Title: PC 22:1

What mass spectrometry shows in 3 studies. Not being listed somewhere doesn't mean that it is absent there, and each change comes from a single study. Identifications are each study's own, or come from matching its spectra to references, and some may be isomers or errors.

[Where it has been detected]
- blood (Homo sapiens) | 1 study
- kidney (Mus musculus) | 1 study
- cultured cells (Trypanosoma brucei brucei) | 1 study